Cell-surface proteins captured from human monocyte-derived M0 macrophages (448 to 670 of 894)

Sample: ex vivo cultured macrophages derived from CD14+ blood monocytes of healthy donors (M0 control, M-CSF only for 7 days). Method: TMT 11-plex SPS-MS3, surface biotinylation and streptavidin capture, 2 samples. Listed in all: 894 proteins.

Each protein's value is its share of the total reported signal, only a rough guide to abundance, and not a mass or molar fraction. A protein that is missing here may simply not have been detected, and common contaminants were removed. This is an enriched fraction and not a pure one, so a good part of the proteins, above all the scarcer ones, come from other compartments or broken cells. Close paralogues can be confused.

| Gene or accession | Protein | Share (%) |
| --- | --- | --- |
| YWHAE/FAM22A | YWHAE/FAM22A fusion protein | 0.045 |
| MCEMP1 | Mast cell-expressed membrane protein 1 | 0.045 |
| LYN | Tyrosine-protein kinase | 0.045 |
| IGSF6 | Immunoglobulin superfamily member 6 | 0.044 |
| ITGA6 | Integrin alpha-6 | 0.044 |
| NCL | Nucleolin | 0.044 |
| B4DLV7 | Rab GDP dissociation inhibitor | 0.044 |
| PSMA6 | Proteasome subunit alpha type | 0.043 |
| TFAM | Mitochondrial transcription factor A | 0.043 |
| HNRPD | Heterogeneous nuclear ribonucleoprotein D (AU-rich element RNA binding protein 1, 37kDa), isoform CRA_d | 0.043 |
| SMC1L1 | Structural maintenance of chromosomes protein | 0.043 |
| TBXAS1 | Thromboxane-A synthase | 0.043 |
| ATP1B1 | Sodium/potassium-transporting ATPase subunit beta-1 | 0.043 |
| SMARCC2 | SWI/SNF related, matrix associated, actin dependent regulator of chromatin, subfamily c, member 2, isoform CRA_a | 0.043 |
| NPTN | Neuroplastin | 0.043 |
| ITGB3 | Integrin beta | 0.043 |
| LMNB2 | Lamin-B2 | 0.043 |
| DNAJA1 | DnaJ homolog subfamily A member 1 | 0.043 |
| HEL-S-22 | GST class-pi | 0.043 |
| MRPS7 | 28S ribosomal protein S7, mitochondrial | 0.043 |
| TUFM | Elongation factor Tu | 0.042 |
| ARF4 | ADP-ribosylation factor 4 | 0.042 |
| PI4K2A | Phosphatidylinositol 4-kinase type 2-alpha | 0.042 |
| WASHC4 | WASH complex subunit 4 | 0.042 |
| IDH2 | Isocitrate dehydrogenase [NADP], mitochondrial | 0.042 |
| TAGLN2 | Transgelin-2 | 0.041 |
| C14orf166 | RNA transcription, translation and transport factor protein | 0.041 |
| PPP1R9B | Neurabin-2 | 0.041 |
| DUS4L-BCAP29 | tRNA-dihydrouridine(20a/20b) synthase [NAD(P)+]-like | 0.041 |
| ABHD16A | Alpha/beta hydrolase domain-containing protein 16A | 0.04 |
| A0A384N6B9 | Epididymis secretory sperm binding protein | 0.04 |
| A8K7N8 | Platelet-activating factor receptor | 0.04 |
| ACTBL2 | Beta-actin-like protein 2 | 0.04 |
| Q59H77 | T-complex protein 1 subunit gamma | 0.04 |
| B4DLN1 | cDNA FLJ60124, highly similar to Mitochondrial dicarboxylate carrier | 0.04 |
| DEK | Protein DEK | 0.04 |
| MYL12A | Myosin regulatory light chain 12A | 0.04 |
| UBAP2L | Ubiquitin-associated protein 2-like | 0.04 |
| RANBP2 | E3 SUMO-protein ligase RanBP2 | 0.04 |
| A8K3H8 | cDNA FLJ77680, highly similar to Homo sapiens protein phosphatase 2 (formerly 2A), regulatory subunit A (PR 65), alpha isoform (PPP2R1A), mRNA | 0.04 |
| SERBP1 | SERPINE1 mRNA binding protein 1, isoform CRA_d | 0.04 |
| TSPAN14 | Tetraspanin-14 | 0.04 |
| THRAP3 | Thyroid hormone receptor-associated protein 3 | 0.04 |
| DPYSL2 | Dihydropyrimidinase-related protein 2 | 0.039 |
| CSTB | CSTB protein | 0.039 |
| B2R6J2 | cDNA, FLJ92973, highly similar to Homo sapiens villin 2 (ezrin) (VIL2), mRNA | 0.039 |
| GNB2 | Guanine nucleotide-binding protein G(I)/G(S)/G(T) subunit beta-2 | 0.039 |
| SRPRA | Signal recognition particle receptor subunit alpha | 0.039 |
| SLC25A20 | Mitochondrial carnitine/acylcarnitine carrier protein | 0.039 |
| A0A384P5K2 | Epididymis secretory sperm binding protein | 0.039 |
| HEL-S-100n | CCT-beta | 0.039 |
| HLA-DPB1 | HLA class II histocompatibility antigen, DP beta 1 chain | 0.039 |
| B2RBL3 | Thymidine phosphorylase | 0.039 |
| RPL13A | 60S ribosomal protein L13a | 0.039 |
| TAPBP | Tapasin | 0.039 |
| A0A384NPU5 | Epididymis secretory sperm binding protein | 0.038 |
| ARPC1B | Actin-related protein 2/3 complex subunit | 0.038 |
| RBM14 | RNA binding motif protein 14 isoform 1 | 0.038 |
| TPM4 | Tropomyosin alpha-4 chain | 0.038 |
| SNRPB2 | U2 small nuclear ribonucleoprotein B'' | 0.038 |
| ALCAM | CD166 antigen | 0.037 |
| ATP5F1D | ATP synthase F(1) complex subunit delta, mitochondrial | 0.037 |
| B4DJ30 | cDNA FLJ61290, highly similar to Neutral alpha-glucosidase AB | 0.037 |
| ALDH2 | Aldehyde dehydrogenase 2 family (Mitochondrial), isoform CRA_c | 0.037 |
| ARHGDIB | Rho GDP dissociation inhibitor (GDI) beta, isoform CRA_a | 0.037 |
| DHX15 | ATP-dependent RNA helicase DHX15 | 0.037 |
| PBEF1 | Nicotinamide phosphoribosyltransferase | 0.036 |
| IFI30 | Interferon, gamma-inducible protein 30, isoform CRA_b | 0.036 |
| A0A140VK14 | Glutamate dehydrogenase (NAD(P)(+)) | 0.036 |
| HEL-S-69 | Epididymis secretory protein Li 69 | 0.036 |
| MBNL1 | Muscleblind-like protein 1 | 0.036 |
| EEF1D | Elongation factor 1-delta | 0.036 |
| NRP1 | Neuropilin-1 | 0.036 |
| NOTCH1 | Neurogenic locus notch homolog protein 1 | 0.036 |
| COL6A1 | Collagen alpha-1(VI) chain | 0.036 |
| RPL34 | Large ribosomal subunit protein eL34 | 0.035 |
| Q59ES3 | Amino acid transporter | 0.035 |
| CSTF2T | Cleavage stimulation factor subunit 2 tau variant | 0.035 |
| IGFBP2 | Insulin-like growth factor-binding protein 2 | 0.035 |
| Q13344 | Fus-like protein | 0.035 |
| RFTN1 | Raftlin | 0.035 |
| A0A1U9X791 | Allograft inflammatory factor 1 | 0.035 |
| RAP2A | Ras-related protein Rap-2a | 0.035 |
| ATP6V1E1 | ATPase, H+ transporting, lysosomal 31kDa, V1 subunit E isoform 1 | 0.035 |
| MGST3 | Microsomal glutathione S-transferase 3 | 0.035 |
| TSPO | Translocator protein | 0.034 |
| SSR1 | Signal sequence receptor subunit alpha | 0.034 |
| B2R4C0 | 60S ribosomal protein L18a | 0.034 |
| HMGA1 | High mobility group AT-hook 1 | 0.034 |
| NPC2 | Epididymal secretory protein E1 | 0.034 |
| FMNL1 | Formin-like protein 1 | 0.034 |
| PIP4P1 | Type 1 phosphatidylinositol 4,5-bisphosphate 4-phosphatase | 0.034 |
| FKBP5 | Peptidyl-prolyl cis-trans isomerase FKBP5 | 0.034 |
| SRPRB | Signal recognition particle receptor subunit beta | 0.034 |
| RAB35 | Ras-related protein Rab-35 | 0.034 |
| ARPC5 | Actin-related protein 2/3 complex subunit 5 | 0.034 |
| CYC1 | Cytochrome c1, heme protein, mitochondrial | 0.033 |
| PNKD | Paroxysmal nonkinesiogenic dyskinesia, isoform CRA_a | 0.033 |
| EHD4 | EH-domain containing 4, isoform CRA_a | 0.033 |
| Q59G88 | Coronin | 0.033 |
| LOC100653049 | IF rod domain-containing protein | 0.033 |
| HSPA8 | Heat shock cognate 71 kDa protein | 0.032 |
| A0A384N6G7 | GlcNAc kinase | 0.032 |
| SNRPD3 | Small nuclear ribonucleoprotein Sm D3 | 0.032 |
| CYP27A1 | Sterol 26-hydroxylase, mitochondrial | 0.032 |
| UGGT1 | UDP-glucose:glycoprotein glucosyltransferase 1 | 0.032 |
| B2RBR9 | cDNA, FLJ95650, highly similar to Homo sapiens karyopherin (importin) beta 1 (KPNB1), mRNA | 0.032 |
| B4E2A6 | cDNA FLJ55508, highly similar to Sad1/unc-84-like protein 2 | 0.032 |
| PPP1CA | Serine/threonine-protein phosphatase PP1-alpha catalytic subunit | 0.032 |
| ERLIN2 | Erlin-2 | 0.032 |
| B4DE59 | Junction plakoglobin | 0.031 |
| CCT8 | T-complex protein 1 subunit theta | 0.031 |
| RPLP1 | Ribosomal protein, large, P1, isoform CRA_a | 0.031 |
| DKFZp686N0561 | V-type proton ATPase subunit a | 0.031 |
| CES1 | Liver carboxylesterase 1 | 0.031 |
| IL4I1 | Amine oxidase | 0.031 |
| RPL26 | Large ribosomal subunit protein uL24 | 0.031 |
| EVL | Ena/VASP-like protein | 0.031 |
| A8K769 | Secretory carrier-associated membrane protein | 0.031 |
| SNAP23 | Synaptosomal-associated protein | 0.03 |
| B2RE46 | Dolichyl-diphosphooligosaccharide--protein glycosyltransferase subunit 2 | 0.03 |
| CALHM6 | Calcium homeostasis modulator protein 6 | 0.03 |
| FLII | Protein flightless-1 homolog | 0.03 |
| CYCS | Cytochrome c | 0.03 |
| MDH2 | Malate dehydrogenase | 0.03 |
| RPL8 | Large ribosomal subunit protein uL2 | 0.03 |
| CEBPB | CCAAT/enhancer-binding protein beta | 0.03 |
| OAS2 | 2'-5' oligoadenylate synthase | 0.029 |
| SMARCA5 | SWI/SNF-related matrix-associated actin-dependent regulator of chromatin subfamily A member 5 | 0.029 |
| ANKRD22 | Ankyrin repeat domain-containing protein 22 | 0.029 |
| A0A384MDL3 | Epididymis secretory sperm binding protein | 0.029 |
| PDIA4 | Protein disulfide-isomerase | 0.029 |
| MAPK1 | Mitogen-activated protein kinase | 0.029 |
| AIFM2 | Ferroptosis suppressor protein 1 | 0.029 |
| RHBDF2 | Inactive rhomboid protein 2 | 0.029 |
| NCCRP1 | F-box only protein 50 | 0.029 |
| A8K4G2 | Tyrosine-protein kinase | 0.029 |
| H2AZ1 | Histone H2A.Z | 0.029 |
| PLAUR | Urokinase plasminogen activator surface receptor | 0.029 |
| SLC27A4 | Long-chain fatty acid transport protein 4 | 0.029 |
| FBL | rRNA 2'-O-methyltransferase fibrillarin | 0.029 |
| A8K964 | Pinin | 0.029 |
| ARHGDIA | Rho GDP-dissociation inhibitor 1 | 0.029 |
| C9orf19 | Chromosome 9 open reading frame 19, isoform CRA_a | 0.028 |
| DDX6 | Probable ATP-dependent RNA helicase DDX6 | 0.028 |
| TNS1 | Tensin-1 | 0.028 |
| HNRNPF | Heterogeneous nuclear ribonucleoprotein F | 0.028 |
| HMGB1 | High-mobility group box 1, isoform CRA_a | 0.028 |
| HNRNPH3 | Heterogeneous nuclear ribonucleoprotein H3 | 0.028 |
| DOCK2 | DOCK2 | 0.028 |
| NDUFB10 | NADH dehydrogenase [ubiquinone] 1 beta subcomplex subunit 10 | 0.027 |
| B4DX78 | RNA helicase | 0.027 |
| Q59GK9 | 60S ribosomal protein L21 | 0.027 |
| A8K2X9 | cDNA FLJ75402, highly similar to Homo sapiens G protein-coupled receptor 84, mRNA | 0.027 |
| A0A384MTY2 | Epididymis secretory sperm binding protein | 0.027 |
| PCYT1A | Choline-phosphate cytidylyltransferase A | 0.026 |
| NPEPPS | Puromycin-sensitive aminopeptidase | 0.026 |
| ACTR2 | Actin-related protein 2 | 0.026 |
| B2RBE0 | cDNA, FLJ95462, highly similar to Homo sapiens fatty-acid-Coenzyme A ligase, long-chain 3 (FACL3),mRNA | 0.026 |
| SLC4A1 | Anion exchange protein | 0.026 |
| COX4I1 | Cytochrome c oxidase subunit 4 isoform 1, mitochondrial | 0.026 |
| COPB1 | Coatomer subunit beta | 0.026 |
| RAB6A | RAB6A, member RAS oncogene family, isoform CRA_b | 0.026 |
| B2RE74 | Fructose-bisphosphatase | 0.026 |
| ERH | Enhancer of rudimentary homolog | 0.026 |
| GPX4 | Glutathione peroxidase | 0.026 |
| PAK2 | Serine/threonine-protein kinase PAK 2 | 0.026 |
| MAP4 | Microtubule-associated protein | 0.026 |
| SEC62 | Translocation protein SEC62 | 0.025 |
| Q53HV2 | T-complex protein 1 subunit eta | 0.025 |
| SLC38A10 | Solute carrier family 38 member 10 | 0.025 |
| TMEM30A | Cell cycle control protein 50A | 0.025 |
| SRSF1 | Serine/arginine-rich splicing factor 1 | 0.025 |
| GNA13 | Guanine nucleotide binding protein (G protein), alpha 13, isoform CRA_a | 0.025 |
| IGF2R | Cation-independent mannose-6-phosphate receptor | 0.025 |
| NOP58 | Nucleolar protein 58 | 0.025 |
| ADCY7 | Adenylate cyclase type 7 | 0.025 |
| B4E0X1 | Beta-2-microglobulin | 0.025 |
| ERP29 | Endoplasmic reticulum resident protein 29 | 0.024 |
| ATP6V1C1 | V-type proton ATPase subunit C 1 | 0.024 |
| A8K669 | Asparaginyl endopeptidase | 0.024 |
| LILRB4 | Leukocyte immunoglobulin-like receptor subfamily B member 4 | 0.024 |
| SNTB1 | Beta-1-syntrophin | 0.024 |
| GBP5 | Guanylate-binding protein 5 | 0.024 |
| STOM | Stomatin, isoform CRA_a | 0.024 |
| EEF1B2 | Elongation factor 1-beta | 0.024 |
| PICALM | Phosphatidylinositol binding clathrin assembly protein, isoform CRA_i | 0.024 |
| ATP5PO | ATP synthase peripheral stalk subunit OSCP, mitochondrial | 0.024 |
| RTCB | RNA-splicing ligase RtcB homolog | 0.024 |
| CPM | Carboxypeptidase M | 0.024 |
| ARHGEF2 | Guanine nucleotide exchange factor H1 | 0.023 |
| RPL7A | Large ribosomal subunit protein eL8 | 0.023 |
| PSME2 | Proteasome activator complex subunit 2 | 0.023 |
| B3KR50 | Adapter protein GRB2 | 0.023 |
| SRSF7 | Serine/arginine-rich splicing factor 7 | 0.023 |
| SEMA4A | Semaphorin-4A | 0.023 |
| CCRL2 | C-C chemokine receptor-like 2 | 0.023 |
| NCSTN | Nicastrin | 0.023 |
| GLUL | Glutamine synthetase | 0.023 |
| MAP2K1 | Dual specificity mitogen-activated protein kinase kinase 1 | 0.023 |
| PRAM1 | PML-RARA-regulated adapter molecule 1 | 0.023 |
| H1-3 | Histone H1.3 | 0.023 |
| CD300A | CMRF35-like molecule 8 | 0.023 |
| EIF2S3 | Eukaryotic translation initiation factor 2 subunit 3 | 0.023 |
| A8K6L3 | cDNA FLJ76883, highly similar to Homo sapiens FKSG44 gene (FKSG44), mRNA | 0.023 |
| VAMP5 | Vesicle-associated membrane protein 5 | 0.022 |
| CALM2 | Calmodulin | 0.022 |
| SLC25A11 | Mitochondrial 2-oxoglutarate/malate carrier protein | 0.022 |
| PRG4 | Proteoglycan 4, isoform CRA_a | 0.022 |
| RARS1 | Arginine--tRNA ligase, cytoplasmic | 0.022 |
| RAB8A | Ras-related protein Rab-8A | 0.022 |
| ATP5MG | ATP synthase F(0) complex subunit g, mitochondrial | 0.022 |
| SLC8A1 | Sodium/calcium exchanger 1 | 0.022 |
| ITGA4 | Integrin alpha-4 | 0.022 |
| ATXN2L | Ataxin-2-like protein | 0.022 |
| A8K8U1 | cDNA FLJ77762, highly similar to Homo sapiens cullin-associated and neddylation-dissociated 1 (CAND1), mRNA | 0.022 |
| SNX6 | Sorting nexin | 0.022 |
| SEMA6B | Semaphorin-6B | 0.021 |
| ABR | Active breakpoint cluster region-related protein | 0.021 |
| TMED9 | Transmembrane emp24 domain-containing protein 9 | 0.021 |
| WBP2 | WW domain binding protein 2, isoform CRA_a | 0.021 |
| EIF4A3 | Eukaryotic initiation factor 4A-III | 0.021 |
| ATP2A3 | Sarcoplasmic/endoplasmic reticulum calcium ATPase 3 | 0.021 |